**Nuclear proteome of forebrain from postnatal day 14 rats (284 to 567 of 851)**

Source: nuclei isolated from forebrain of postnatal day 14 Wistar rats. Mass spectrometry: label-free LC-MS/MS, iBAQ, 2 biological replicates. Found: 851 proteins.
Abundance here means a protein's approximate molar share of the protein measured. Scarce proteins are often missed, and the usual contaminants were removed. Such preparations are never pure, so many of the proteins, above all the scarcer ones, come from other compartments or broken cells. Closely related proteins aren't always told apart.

| gene | protein | abundance (ppm) |
| --- | --- | --- |
| Rpl24 | Large ribosomal subunit protein eL24 | 150 |
| Septin9 | Septin-9 | 150 |
| Ylpm1 | YLP motif-containing protein 1 | 150 |
| Map2 | Microtubule-associated protein 2 | 150 |
| Prpf4 | U4/U6 small nuclear ribonucleoprotein Prp4 | 150 |
| Cdc23 | Cell division cycle protein 23 homolog | 150 |
| Eef1a2 | Elongation factor 1-alpha 2 | 150 |
| Dpysl3 | Dihydropyrimidinase-related protein 3 | 150 |
| Sin3a | Paired amphipathic helix protein Sin3a | 150 |
| Sart1 | U4/U6.U5 tri-snRNP-associated protein 1 | 150 |
| Prpf40a | Pre-mRNA-processing factor 40 homolog A | 150 |
| Nolc1 | Nucleolar and coiled-body phosphoprotein 1 | 140 |
| F7EUJ8 |  | 140 |
| Anxa2 | Annexin A2 | 140 |
| Rps13 | Small ribosomal subunit protein uS15 | 140 |
| Rpl4 | Large ribosomal subunit protein uL4 | 140 |
| Ppp2ca/Ppp2cb | Serine/threonine-protein phosphatase 2A catalytic subunit alpha isoform | 140 |
| Atp2a2 | Sarcoplasmic/endoplasmic reticulum calcium ATPase 2 | 140 |
| Syncrip | Heterogeneous nuclear ribonucleoprotein Q | 140 |
| Fabp7 | Fatty acid-binding protein, brain | 130 |
| Celf1 | CUGBP Elav-like family member 1 | 130 |
| Rps19 | Small ribosomal subunit protein eS19 | 130 |
| Ywhah | 14-3-3 protein eta | 130 |
| Rps16 | Small ribosomal subunit protein uS9 | 130 |
| Csnk1a1 | Casein kinase I isoform alpha | 130 |
| Aldoa | Fructose-bisphosphate aldolase A | 130 |
| Slc1a2 | Excitatory amino acid transporter 2 | 130 |
| Dpysl5 | Dihydropyrimidinase-related protein 5 | 130 |
| Syn1 | Synapsin-1 | 130 |
| Ppp1cb | Serine/threonine-protein phosphatase PP1-beta catalytic subunit | 130 |
| Pgk1 | Phosphoglycerate kinase 1 | 130 |
| Slc25a3 | Solute carrier family 25 member 3 | 130 |
| Eif6 | Eukaryotic translation initiation factor 6 | 130 |
| Actr3b | Actin related protein 3B | 130 |
| Satb2 | DNA-binding protein SATB | 130 |
| Sltm | SAFB-like transcription modulator | 130 |
| Cds2 | Phosphatidate cytidylyltransferase 2 | 130 |
| Uchl1 | Ubiquitin carboxyl-terminal hydrolase isozyme L1 | 120 |
| B2RZ72 |  | 120 |
| Rnps1 | RNA-binding protein with serine-rich domain 1 | 120 |
| Supt16h | FACT complex subunit | 120 |
| Nudt21 | Cleavage and polyadenylation specificity factor subunit 5 | 120 |
| Fyttd1 | UAP56-interacting factor | 120 |
| Nup85 | Nuclear pore complex protein Nup85 | 120 |
| Hsp90ab1 | Heat shock protein HSP 90-beta | 120 |
| Tp53bp1 | TP53-binding protein 1 | 120 |
| Metap1 | Methionine aminopeptidase | 120 |
| Mta2 | Metastasis-associated gene family, member 2 | 120 |
| Luc7l1 | LUC7-like (S. cerevisiae) | 110 |
| Lsm5 | U6 snRNA-associated Sm-like protein LSm5 | 110 |
| Smarcd3 | SWI/SNF related, matrix associated, actin dependent regulator of chromatin, subfamily d, member 3 | 110 |
| Cnrip1 | CB1 cannabinoid receptor-interacting protein 1 | 110 |
| Ppig | Peptidyl-prolyl cis-trans isomerase G | 110 |
| Rpn1 | Dolichyl-diphosphooligosaccharide--protein glycosyltransferase subunit 1 | 110 |
| Scai | Protein SCAI | 110 |
| Eno1 | Alpha-enolase | 110 |
| Adar | Double-stranded RNA-specific adenosine deaminase | 110 |
| Prdx1 | Peroxiredoxin-1 | 110 |
| Lrrc59 | Leucine-rich repeat-containing protein 59 | 100 |
| Tmx2 | Thioredoxin-related transmembrane protein 2 | 100 |
| Rpn2 | Dolichyl-diphosphooligosaccharide--protein glycosyltransferase subunit 2 | 100 |
| Praf2 | PRA1 family protein | 100 |
| Crmp1 | Dihydropyrimidinase-related protein 1 | 100 |
| Prpf31 | U4/U6 small nuclear ribonucleoprotein Prp31 | 100 |
| Qki | KH domain-containing RNA-binding protein QKI | 99 |
| Ddx46 | Probable ATP-dependent RNA helicase DDX46 | 99 |
| Atp5f1b | ATP synthase F(1) complex catalytic subunit beta, mitochondrial | 99 |
| Sugp2 | SURP and G patch domain containing 2 | 98 |
| Hnrnpul2 | Heterogeneous nuclear ribonucleoprotein U-like 2 | 98 |
| Surf6 | Surfeit 6 | 98 |
| Ywhag | 14-3-3 protein gamma | 97 |
| Glyr1 | Cytokine-like nuclear factor N-PAC | 96 |
| Rtcb | RNA-splicing ligase RtcB homolog | 96 |
| Rbbp7 | Histone-binding protein RBBP7 | 96 |
| Ddx21 | Nucleolar RNA helicase 2 | 95 |
| Emc2 | ER membrane protein complex subunit 2 | 94 |
| Atrx | Transcriptional regulator ATRX | 94 |
| Zfp638 | Zinc finger protein 638 | 94 |
| Dcx | Neuronal migration protein doublecortin | 93 |
| Rsl1d1 | Ribosomal L1 domain-containing protein 1 | 93 |
| Ilkap | Integrin-linked kinase-associated serine/threonine phosphatase 2C | 93 |
| Rsrc2 | Arginine/serine-rich coiled-coil protein 2 | 92 |
| Dad1 | Dolichyl-diphosphooligosaccharide--protein glycosyltransferase subunit DAD1 | 92 |
| Rps18 | Small ribosomal subunit protein uS13 | 91 |
| Mef2c | Myocyte-specific enhancer factor 2C | 91 |
| Sec13 | Protein SEC13 homolog | 90 |
| A0A0G2K2F4 |  | 90 |
| Pip4k2b | Phosphatidylinositol 5-phosphate 4-kinase type-2 beta | 90 |
| Dek | Protein DEK | 89 |
| Wdr12 | Ribosome biogenesis protein WDR12 | 89 |
| Hnrnpll | Heterogeneous nuclear ribonucleoprotein L-like | 88 |
| Rpl22 | Large ribosomal subunit protein eL22 | 88 |
| Thoc6 | THO complex subunit 6 homolog | 87 |
| Cfl1 | Cofilin-1 | 86 |
| Rab7a | Ras-related protein Rab-7a | 86 |
| Tubb5/Tubb2a/Tubb4b/… | Tubulin beta-5 chain | 85 |
| Smarce1 | SWI/SNF-related matrix-associated actin-dependent regulator of chromatin subfamily E member 1 | 85 |
| Tecr | Very-long-chain enoyl-CoA reductase | 85 |
| Rack1 | Small ribosomal subunit protein RACK1 | 84 |
| Spin1 | Spindlin-1 | 83 |
| Zc3h14 | Zinc finger CCCH domain-containing protein 14 | 83 |
| Suds3 | SDS3 homolog, SIN3A corepressor complex component | 83 |
| Arpc1a | Actin-related protein 2/3 complex subunit 1A | 83 |
| Tpm1 | Tropomyosin alpha-1 chain | 82 |
| Ddx23 | RNA helicase | 82 |
| Rrp9 | U3 small nucleolar RNA-interacting protein 2 | 82 |
| A0A0G2JTH1 |  | 81 |
| Nup155 | Nuclear pore complex protein Nup155 | 81 |
| Rab11a/Rab11b | Ras-related protein Rab-11A | 81 |
| Safb2 | Scaffold attachment factor B2 | 80 |
| Rpl23a | Large ribosomal subunit protein uL23 | 79 |
| Smarca5 | Smarca5 protein | 79 |
| Kpnb1 | Importin subunit beta-1 | 79 |
| Gas7 | Growth arrest-specific protein 7 | 78 |
| Ndufv1 | NADH dehydrogenase [ubiquinone] flavoprotein 1, mitochondrial | 78 |
| M0R7E6 |  | 77 |
| Ddx50 | RNA helicase | 76 |
| Rrp7a | Ribosomal RNA-processing protein 7 homolog A | 76 |
| Cstf3 | Cleavage stimulation factor subunit 3 | 76 |
| Stx1b | Syntaxin-1B | 75 |
| Actl6a | Actin-like protein 6A | 74 |
| Kif2a | Kinesin-like protein KIF2A | 74 |
| Cdipt | CDP-diacylglycerol--inositol 3-phosphatidyltransferase | 74 |
| Dnajb6 | DnaJ homolog subfamily B member 6 | 73 |
| Coro1a | Coronin-1A | 73 |
| Gpm6a | Neuronal membrane glycoprotein M6-a | 73 |
| Dnm1 | Dynamin-1 | 72 |
| Rplp0 | Large ribosomal subunit protein uL10 | 72 |
| Thoc7 | THO complex subunit 7 | 72 |
| Rps17 | Small ribosomal subunit protein eS17 | 71 |
| Kras/Nras/Hras | GTPase KRas | 69 |
| Camk2a | Calcium/calmodulin-dependent protein kinase type II subunit alpha | 69 |
| Eef2 | Elongation factor 2 | 69 |
| Rrs1 | Ribosome biogenesis regulatory protein homolog | 69 |
| Atp1b1 | Sodium/potassium-transporting ATPase subunit beta-1 | 69 |
| Ppih | Peptidyl-prolyl cis-trans isomerase | 69 |
| Smndc1 | Survival of motor neuron-related-splicing factor 30 | 68 |
| Col1a1 | Collagen alpha-1(I) chain | 67 |
| Stx1a | Syntaxin-1A | 67 |
| Q7TP06 | Nucleoporin SEH1 | 67 |
| Ap2b1/Ap1b1 | AP-2 complex subunit beta | 66 |
| Son | SON DNA and RNA binding protein | 66 |
| Septin8 | Septin-8 | 66 |
| Pes1 | Pescadillo homolog | 66 |
| Emc8 | ER membrane protein complex subunit 8 | 65 |
| Ncbp3 | Nuclear cap-binding protein subunit 3 | 65 |
| Phf20l1 | PHD finger protein 20-like protein 1 | 65 |
| Prdx2 | Peroxiredoxin-2 | 64 |
| Dmap1 | DNA methyltransferase 1-associated protein 1 | 64 |
| Actr1a | Alpha-centractin | 63 |
| Pnn | Pinin | 62 |
| Pkm | Pyruvate kinase PKM | 62 |
| Cycs | Cytochrome c, somatic | 61 |
| Rbm22 | Pre-mRNA-splicing factor RBM22 | 61 |
| Nsa2 | Ribosome biogenesis protein NSA2 homolog | 60 |
| Chd3 | Chromodomain helicase DNA binding protein 3 | 59 |
| Rbm4b | RNA-binding protein 4B | 58 |
| Set | Protein SET | 58 |
| Mphosph8 | M-phase phosphoprotein 8 | 58 |
| Ccar1 | Cell division cycle and apoptosis regulator protein 1 | 57 |
| Zfp771 | Zinc finger protein 771 | 57 |
| Mapk1/Mapk3 | Mitogen-activated protein kinase 1 | 57 |
| Pgam5 | Serine/threonine-protein phosphatase PGAM5, mitochondrial | 56 |
| Sec22b | Vesicle-trafficking protein SEC22b | 56 |
| Crat | Carnitine O-acetyltransferase | 56 |
| Med27 | Mediator of RNA polymerase II transcription subunit 27 | 55 |
| Nsf | Vesicle-fusing ATPase | 55 |
| Wdr82 | WD repeat-containing protein 82 | 55 |
| Smc1a | Structural maintenance of chromosomes protein 1A | 54 |
| Hmg20a | High mobility group protein 20A | 53 |
| Wdr5 | WD repeat-containing protein 5 | 53 |
| Ddx19a | RNA helicase | 52 |
| Baiap2 | BAR/IMD domain-containing adapter protein 2 | 52 |
| Stau2 | Double-stranded RNA-binding protein Staufen homolog 2 | 52 |
| Rpl9 | Large ribosomal subunit protein uL6 | 51 |
| Ezr | Ezrin | 51 |
| Rab5a | Ras-related protein Rab-5A | 51 |
| Cdc27 | Cell division cycle protein 27 homolog | 51 |
| Syt1 | Synaptotagmin-1 | 50 |
| Ncbp1 | Nuclear cap-binding protein subunit 1 | 50 |
| Prmt1 | Protein arginine N-methyltransferase 1 | 50 |
| Cdk9 | Cyclin-dependent kinase 9 | 50 |
| Cyfip2 | Cytoplasmic FMR1-interacting protein | 50 |
| Arf1/Arf3/Arf2 | ADP-ribosylation factor 1 | 50 |
| Snrpb/Snrpn | Small nuclear ribonucleoprotein-associated protein B | 49 |
| Tuba4a | Tubulin alpha-4A chain | 49 |
| Rcc2 | Protein RCC2 | 49 |
| Ppp2r1a | Protein phosphatase 2 scaffold subunit A alpha | 48 |
| D3Z8R4 |  | 48 |
| Prpf38a | Pre-mRNA-splicing factor 38B | 47 |
| Map4 | Microtubule-associated protein 4 | 47 |
| Rpp30 | Ribonuclease P/MRP subunit p30 | 45 |
| Septin6 | Septin | 44 |
| Ranbp2 | E3 SUMO-protein ligase RanBP2 | 44 |
| Rab3d/Rab3c | GTP-binding protein Rab-3D | 44 |
| Mybbp1a | Myb-binding protein 1A | 43 |
| Nefm | Neurofilament medium polypeptide | 43 |
| Lsamp | Limbic system-associated membrane protein | 42 |
| Satb1 | DNA-binding protein SATB | 42 |
| Arl8b | ADP-ribosylation factor-like protein 8B | 41 |
| Phf14 | PHD finger protein 14 | 40 |
| Hexb | Beta-hexosaminidase subunit beta | 40 |
| Ap2a2 | AP-2 complex subunit alpha-2 | 40 |
| Psd | PH and SEC7 domain-containing protein 1 | 39 |
| B2RYL8 |  | 39 |
| Mark2 | Serine/threonine-protein kinase MARK2 | 39 |
| Eif4a2 | Eukaryotic initiation factor 4A-II | 39 |
| Rab2a | Ras-related protein Rab-2A | 39 |
| Zmpste24 | CAAX prenyl protease | 38 |
| Rpl12 | Large ribosomal subunit protein uL11 | 38 |
| Hexa | Beta-hexosaminidase subunit alpha | 37 |
| Arid1a | AT-rich interaction domain 1A | 37 |
| Cdc40 | Pre-mRNA-processing factor 17 | 37 |
| Uqcrc2 | Cytochrome b-c1 complex subunit 2, mitochondrial | 37 |
| Wdr33 | WD repeat domain 33 | 36 |
| Aldoc | Fructose-bisphosphate aldolase C | 36 |
| Gsdma | Gasdermin A | 35 |
| Ddx52 | Probable ATP-dependent RNA helicase DDX52 | 35 |
| Fsd1 | Fibronectin type III and SPRY domain-containing protein 1 | 35 |
| Lig3 | DNA ligase | 35 |
| Larp7 | La-related protein 7 | 35 |
| Parp1 | Poly [ADP-ribose] polymerase 1 | 35 |
| Atp5pb | ATP synthase peripheral stalk subunit b, mitochondrial | 35 |
| Tcea2 | Transcription elongation factor A protein 2 | 35 |
| Dhx15 | RNA helicase | 34 |
| Rbm34 | RNA-binding protein 34 | 34 |
| Zmynd11 | BS69-delta | 34 |
| Poldip3 | DNA polymerase delta interacting protein 3 | 34 |
| Tbl1xr1 | F-box-like/WD repeat-containing protein TBL1XR1 | 34 |
| Aaas | Aladin | 34 |
| Coil | p80 coilin | 34 |
| Prpf38b | Pre-mRNA-splicing factor 38B | 34 |
| Ptbp3 | Polypyrimidine tract-binding protein 3 | 33 |
| Actr3 | Actin-related protein 3 | 33 |
| Fscn1 | Fascin | 33 |
| Cpsf2 | Cleavage and polyadenylation specificity factor subunit 2 | 33 |
| Ints11 | Integrator complex subunit 11 | 33 |
| Smarca2 | SWI/SNF-related matrix-associated actin-dependent regulator of chromatin a2 | 33 |
| Ssrp1 | FACT complex subunit SSRP1 | 33 |
| Atp1a1 | Sodium/potassium-transporting ATPase subunit alpha-1 | 33 |
| Atp6v1b2 | V-type proton ATPase subunit B, brain isoform | 33 |
| Tmem33 | Transmembrane protein 33 | 33 |
| Ckap4 | Cytoskeleton-associated protein 4 | 32 |
| Arhgef2 | Rho guanine nucleotide exchange factor 2 | 32 |
| Xab2 | Pre-mRNA-splicing factor SYF1 | 32 |
| Steep1 | STING ER exit protein | 32 |
| Rbbp5 | Retinoblastoma-binding protein 5 | 31 |
| Rprd1a | Regulation of nuclear pre-mRNA domain-containing protein 1A | 31 |
| Rab14 | Ras-related protein Rab-14 | 31 |
| Zfx | Zinc finger protein X-linked | 30 |
| Hsd17b4 | Peroxisomal multifunctional enzyme type 2 | 30 |
| Naca | Naca protein | 30 |
| Uqcrc1 | Cytochrome b-c1 complex subunit 1, mitochondrial | 30 |
| Med16 | Mediator of RNA polymerase II transcription subunit 16 | 30 |
| Dnajc10 | DnaJ homolog subfamily C member 10 | 30 |
| Nfix | Nuclear factor 1 | 29 |
| H1f10 | H1.10 linker histone | 29 |
| Mapt | Microtubule-associated protein tau | 29 |
| Eif3g | Eukaryotic translation initiation factor 3 subunit G | 29 |
| Chid1 | Chitinase domain-containing protein 1 | 29 |
| Mmaa | Metabolism of cobalamin associated A | 29 |
| Sun1 | Sad1 and UNC84 domain containing 1 | 28 |
| Nup88 | Nuclear pore complex protein Nup88 | 28 |
| Prpf40b | Pre-mRNA-processing factor 40 homolog B | 28 |
| Nat10 | RNA cytidine acetyltransferase | 28 |
| Nup210 | Nuclear pore membrane glycoprotein 210 | 28 |
| Cdk7 | Cyclin-dependent kinase 7 | 27 |
| Picalm | Phosphatidylinositol-binding clathrin assembly protein | 27 |
| Bmal1 | Basic helix-loop-helix ARNT-like protein 1 | 27 |
| Prp4k | Serine/threonine-protein kinase PRP4 homolog | 27 |
| Zc3h11a | Uncharacterized protein | 27 |
| Lman2 | Lman2 protein | 26 |
| U2surp | U2 snRNP-associated SURP domain containing | 26 |
| Ckb | Creatine kinase B-type | 25 |
| Kpna3 | Importin subunit alpha | 25 |
| Pom121 | Nuclear envelope pore membrane protein POM 121 | 25 |
| Rbm17 | Splicing factor 45 | 25 |
| Cpsf1 | Cleavage and polyadenylation specificity factor subunit 1 | 25 |
| Bcl11a | BCL11 transcription factor A | 25 |
| Nup107 | Nuclear pore complex protein Nup107 | 25 |
| B5DEG7 |  | 25 |
| Yars1 | Tyrosine--tRNA ligase, cytoplasmic | 25 |
| Arid1b | AT-rich interaction domain 1B | 25 |
| Q5EB56 |  | 25 |